## Mus musculus Arhgap27 (Rho GTPase-activating protein 27)

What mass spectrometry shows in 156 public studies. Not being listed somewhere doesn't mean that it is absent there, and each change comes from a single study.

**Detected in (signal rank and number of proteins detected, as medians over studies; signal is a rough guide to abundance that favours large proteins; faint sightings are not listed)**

blood myeloid cells: no. 1400 of 6000 (1 study)
microglia: no. 1500 of 6100 (8 studies, middle half 1300 to 1800)
naive CD4+ T cells: no. 1300 of 4200 (2 studies, 1000 to 1500)
intestinal crypts: no. 1300 of 4100 (1 study)
spinal cord macrophages: no. 2300 of 8400 (1 study)
glomerular endothelial cells: no. 1600 of 4000 (1 study)
cultured microglia: no. 2200 of 7000 (1 study)
naive CD8+ T cells: no. 1800 of 4700 (2 studies, 1500 to 2200)
spleen B cells: no. 2100 of 5900 (2 studies, 1900 to 2300)
brain endothelial cells: no. 1900 of 4900 (2 studies, 1100 to 2700)
thymus: no. 2500 of 7800 (3 studies, 2400 to 3300)
B cells: no. 2200 of 6000 (3 studies, 2100 to 3400)
bone marrow neutrophils: no. 1800 of 4000 (3 studies, 1600 to 2100)
induced regulatory T cells: no. 1800 of 3800 (1 study)
kidney glomerulus: no. 2800 of 8800 (1 study)
marginal zone B cells: no. 2100 of 4900 (1 study)
splenic marginal zone B cells: no. 2100 of 4900 (1 study)
bEnd.3 cells: no. 2200 of 5300 (2 studies, 2100 to 2400)
proximal colon: no. 2400 of 5900 (1 study)
distal colon: no. 2400 of 6000 (1 study)
ileum: no. 2500 of 6100 (1 study)
CD4+ T cells: no. 2700 of 7100 (7 studies, 2400 to 3700)
liver sinusoidal endothelial cells: no. 2600 of 6500 (1 study)
midbrain: no. 2300 of 5100 (1 study)
γδT17 cells: no. 2500 of 6100 (1 study)
activated B cells: no. 2900 of 7800 (2 studies, 2800 to 3000)
colon epithelial cells: no. 2800 of 7300 (2 studies, 2500 to 3200)
synovial fluid cells: no. 1900 of 3100 (1 study)
lung neutrophils: no. 2200 of 4200 (1 study)
dentate gyrus: no. 2300 of 4700 (1 study)
glomerulus: no. 2700 of 6300 (3 studies, 2200 to 2800)
bone marrow pro/pre-B cells: no. 2200 of 4200 (1 study)
fetal liver HSPCs: no. 2100 of 3800 (1 study)
pancreatic cancer organoids: no. 2500 of 5100 (1 study)
natural killer cells: no. 2400 of 4600 (1 study)
inhibitory forebrain neurons: no. 2300 of 3800 (1 study)
Paneth cells: no. 2500 of 4600 (1 study)
Paneth cells (Mus musculus with Salmonella enterica): no. 2500 of 4600 (1 study)
AML cells: no. 2800 of 5600 (1 study)
CD8+ T cells: no. 3100 of 6800 (9 studies, middle half 2200 to 4200)
large intestine: no. 3200 of 7300 (1 study)
liver endothelial cells: no. 2500 of 4100 (1 study)
intestinal epithelial cells: no. 3300 of 7300 (1 study)
Hepa 1-6 cells: no. 3000 of 6100 (2 studies, 2900 to 3100)
Th17 cells: no. 3000 of 6000 (1 study)
glomeruli: no. 3900 of 9700 (1 study)
LM3 cells: no. 3100 of 5800 (1 study)
colon: no. 3700 of 8200 (2 studies, 2800 to 4600)
bone marrow-derived macrophages: no. 3200 of 6300 (6 studies, 2200 to 3700)
spleen: no. 3300 of 6300 (8 studies, middle half 2200 to 3600)
splenic red pulp macrophages: no. 3300 of 6400 (1 study)
blood progenitor cells: no. 3700 of 8300 (1 study)
T cells: no. 3200 of 6100 (3 studies, 2700 to 3900)
RAW264.7 cells: no. 3200 of 5500 (2 studies, 3000 to 3300)
cecum: no. 2800 of 4200 (1 study)
lung: no. 3600 of 7000 (9 studies, middle half 3200 to 3800)
colon epithelium (Mus musculus with Citrobacter rodentium): no. 3500 of 6300 (1 study)
mast cells: no. 3600 of 6600 (1 study)
bone marrow: no. 3900 of 7600 (2 studies, 3000 to 4800)
kidney tubules: no. 3500 of 6100 (2 studies, 3400 to 3500)
pancreatic epithelial cells: no. 3300 of 5400 (1 study)
kidney: no. 3700 of 6800 (9 studies, middle half 3600 to 4700)
immortalized bone marrow-derived macrophages: no. 3200 of 5100 (1 study)
BMA3.1A7 cells: no. 3400 of 5500 (1 study)
iKras PDAC cells: no. 3300 of 5100 (1 study)
pancreatic cancer cells: no. 3900 of 7100 (1 study)
J774A.1 cells: no. 3600 of 5900 (1 study)
hepatoma cells: no. 4400 of 8600 (1 study)
mIMCD3 cells: no. 3500 of 5400 (1 study)
MH22a cells: no. 3800 of 6300 (1 study)
paw skin: no. 4000 of 6900 (2 studies, 3500 to 4500)
small intestine epithelium: no. 3400 of 4900 (1 study)
leukemia stem cells: no. 3800 of 6100 (2 studies, 2300 to 5300)
lymph node T cells: no. 4100 of 7000 (1 study)
heart: no. 4000 of 6500 (3 studies, 1600 to 4300)
intestine: no. 4300 of 7600 (3 studies, 2600 to 4900)
cytotoxic T cells: no. 4100 of 6700 (4 studies, 3400 to 4300)
brown adipose tissue: no. 4000 of 6300 (2 studies, 2700 to 5200)
small intestine: no. 3900 of 6000 (2 studies, 3000 to 4700)
Th2 cells: no. 4300 of 7200 (2 studies, 3900 to 4700)
preosteoclasts: no. 3800 of 5600 (1 study)
gonadal adipose tissue: no. 4200 of 6400 (1 study)
stomach: no. 4500 of 7100 (1 study)
striatum: no. 4300 of 6500 (3 studies, 3000 to 5200)
subcutaneous adipose tissue: no. 5200 of 8700 (1 study)
forebrain: no. 4800 of 7600 (1 study)
brain: no. 5400 of 8900 (4 studies, 4800 to 6000)
visceral adipose tissue: no. 5400 of 8700 (1 study)
IMG microglial cells: no. 5300 of 8100 (1 study)
thalamus: no. 6000 of 8800 (1 study)
liver: no. 6700 of 11000 (1 study)

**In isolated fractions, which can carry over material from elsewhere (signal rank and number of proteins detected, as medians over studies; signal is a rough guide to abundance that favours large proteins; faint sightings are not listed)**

bone marrow, cytoplasm: no. 1900 of 7300 (1 study)

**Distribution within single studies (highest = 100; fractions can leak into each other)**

glomerular endothelial cells 100
cultured microglia 100, microglia 88, BV-2 cells 3
kidney 100, brain 51, liver 38
paw skin 100, dorsal spinal cord 80, sciatic nerve 54, dorsal root ganglion 42
fractions of 4T1 cells: small extracellular vesicles 100, large extracellular vesicles 97, 2800 g pellet 39, blebbisomes 34, down to motile vesicles 29

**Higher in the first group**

splenic follicular B cells from mice, sorted and activated in culture with anti-IgM and IL-4 for 24 h; Myc knockout vs control: 1.5-fold (n=3)
membrane fraction of bone marrow cells from INR leukemic mice co-cultured with bone marrow endothelial cells; Compound 27 Elovl1 inhibitor (7 days) vs vehicle: 1.5-fold (n=3)
mini-gut organoids grown from mouse Lgr5+ intestinal stem cells in Matrigel; differentiated enterocyte-like state (Wnt inhibition with IWP-2) vs crypt-like state (Wnt stimulation with CHIR99021): 1.7-fold (n=3)
mini-gut organoids grown in Matrigel from mouse Lgr5+ intestinal stem cells; differentiated (Wnt inhibition, IWP-2) vs crypt-like (Wnt stimulation, CHIR99021): 1.7-fold (n=3)
liver of mice; CDAHFD vs regular chow: 1.6-fold (n=6)
cytoplasmic fraction of livers from 3-month-old C57BL/6 mice; hepatocyte-specific Atg7 knockout vs control: 3.9-fold
sciatic nerve of C57BL/6J mice; 14-week-old vs 4-week-old females: 1.6-fold (n=3)
back skin of adult mice; imiquimod with vehicle gel vs vehicle gel only: 1.9-fold (n=6)
spleen of C57BL/6J mice; 4 weeks vs 1 week of age: 1.9-fold (n=10)

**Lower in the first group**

primary B cells from mouse lymph nodes, activated in culture; LPS + IL-4 stimulation vs naive: 2-fold (n=3)
primary B cells from mouse lymph nodes; activated vs naive: 2.1-fold (n=3)
B cells purified from lymph nodes of adult C57BL/6 mice; anti-CD40 + IL-4 (40 h) vs naive: 1.7-fold (n=3)
B cells purified from lymph nodes of adult C57BL/6 mice; anti-IgM (40 h) vs naive: 2.2-fold (n=3)
B cells purified from lymph nodes of adult C57BL/6 mice; anti-IgM + anti-CD40 (40 h) vs naive: 2.1-fold (n=3)
B cells purified from lymph nodes of adult C57BL/6 mice; anti-IgM + anti-CD40 + IL-4 (40 h) vs naive: 2.8-fold (n=3)
B cells purified from lymph nodes of adult C57BL/6 mice; anti-IgM + IL-4 (40 h) vs naive: 3-fold (n=3)
sorted CD45-intermediate B220-intermediate IgM-negative pro- and pre-B cell precursors from bone marrow of mice; leukemia with heterozygous mutant IL7R vs control pro/pre-B cells: 1.9-fold (n=3)
sorted CD45-intermediate B220-intermediate IgM-negative pro- and pre-B cell precursors from bone marrow of mice; leukemia with homozygous mutant IL7R vs control pro/pre-B cells: 1.7-fold (n=3)
primary CD4+ T cells from mice transduced with an empty vector; CD3/CD28 activation for 24 h vs non-stimulated, empty vector: 2-fold (n=4)
primary CD4+ T cells from mice transduced with an empty vector; CD3/CD28 activation for 48 h vs non-stimulated, empty vector: 2.5-fold (n=4)
CD8+ T cells from wild-type mice; CD3/CD28 stimulation for 48 h vs not stimulated, Foxk1 knockout: 2.1-fold (n=4)
EpCAM+ colonic epithelial cells sorted from distal colon of C57BL/6 mice; wild-type C. rodentium-attached cells (6 dpi) vs uninfected: 2.3-fold (n=3)
EpCAM+ colonic epithelial cells sorted from distal colon of C57BL/6 mice; CRM12 C. rodentium-attached cells (6 dpi) vs uninfected: 2.3-fold (n=3)
46C mouse embryonic stem cells; 2i + LIF medium vs serum + LIF medium: 1.8-fold (n=2)
intestinal epithelial cells isolated from the colon of mice; wild-type Citrobacter rodentium infection vs uninfected: 1.7-fold (n=2)
leukemia stem cell-enriched GFP+Kit+ bone marrow cells from mice transplanted with LSK cells transduced with an oncogene; AML1-ETO-driven vs MLL-AF9-driven leukemia: 1.8-fold (n=4)
cytoplasmic fraction of livers from 3-month-old C57BL/6 mice; p62 T352A knock-in vs p62 wild type, both with hepatocyte Atg7 knockout: 2.8-fold
CD11b-positive microglia isolated from cerebrum of mice; APP NL-G-F knock-in vs wild type, 12 months old: 1.7-fold (n=3)
naive CD4+ T cells purified from spleens of mice; 24 h activation with anti-CD3/CD28 vs resting, young mice: 2.6-fold (n=3)
sciatic nerve of 4-week-old female mice; spared nerve injury vs sham surgery, 14 days after: 1.8-fold (n=5)

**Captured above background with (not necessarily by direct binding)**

biotinylated proteins captured from hippocampal CA1 pyramidal neurons of mice; Homer1 intrabody-TurboID vs control TurboID: quantified only in Homer1-TurboID (n=4)

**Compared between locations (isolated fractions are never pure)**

extracellular vesicles from mouse 4T1 breast cancer cells; MoVes vs small EVs: 3.1-fold lower (n=3)
extracellular vesicles from mouse 4T1 breast cancer cells; MoVes vs large EVs: 3.8-fold lower (n=3)
Mus musculus; isolated brain endothelial cells vs full brain tissue: 9.7-fold higher (n=4)
Mus musculus; dorsal spinal cord vs dorsal root ganglia: 1.9-fold higher (n=6)
Mus musculus; kidney vs brain: 1.9-fold higher (n=2)
Mus musculus nuclear extract; kidney vs liver, ZT4: 8.3-fold higher (n=3)
Mus musculus nuclear extract; kidney vs liver, ZT7: 9-fold higher (n=3)
Mus musculus nuclear extract; kidney vs liver, ZT10: 17-fold higher (n=3)
Mus musculus nuclear extract; lung vs liver, ZT7: 8.6-fold higher (n=3)
Mus musculus nuclear extract; lung vs liver, ZT10: 12-fold higher (n=3)
Mus musculus; mesangial cells vs endothelial cells: quantified only in endothelial (n=5)
Mus musculus; pDC vs cDC1: 3.2-fold higher (n=4)
Mus musculus; pDC vs cDC2: 2-fold higher (n=4)
Mus musculus; podocytes vs endothelial cells: quantified only in endothelial (n=5)
Mus musculus; thymus vs spleen: 1.6-fold lower (n=3)

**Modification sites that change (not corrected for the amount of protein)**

S155 phosphorylation (A2AB59): mouse Ba/F3 pro-B cells expressing JAK2; JAK2 V617F vs wild-type JAK2, both untreated: 2.1-fold lower (n=4)
S155 phosphorylation (A2AB59): mouse Ba/F3 pro-B cells expressing JAK2 V617F; Ybx1 shRNA knockdown vs non-targeting shRNA: 2.2-fold lower (n=4)
S459 and/or T464 phosphorylation (A2AB59): Erk1-knockout, Erk2-null mouse embryonic stem cells expressing analogue-sensitive Erk2 Q103A and inducible cRAF-ErT2; 4OHT induction of cRAF-ErT2 (2 h) vs non-induced, both with DMSO: 1.7-fold higher (n=3)
S469 phosphorylation (A2AB59): mouse Ba/F3 pro-B cells expressing JAK2 V617F; MEK inhibitor vs DMSO: 1.6-fold higher (n=4)
S469 phosphorylation (A2AB59): mouse Ba/F3 pro-B cells expressing JAK2 V617F; Ybx1 shRNA knockdown vs non-targeting shRNA: 6.2-fold lower (n=4)
S614 phosphorylation (A2AB59): mouse Ba/F3 pro-B cells expressing JAK2 V617F; MEK inhibitor vs DMSO: quantified only in DMSO (n=4)
S632 phosphorylation (A2AB59): mouse Ba/F3 pro-B cells expressing JAK2; JAK2 V617F vs wild-type JAK2, both untreated: 2.1-fold lower (n=4)
S632 phosphorylation (A2AB59): mouse Ba/F3 pro-B cells expressing JAK2; EPO vs untreated, wild-type JAK2: 2.6-fold lower (n=4)
S632 phosphorylation (A2AB59): mouse Ba/F3 pro-B cells expressing JAK2 V617F; Ybx1 shRNA knockdown vs non-targeting shRNA: 2.2-fold lower (n=4)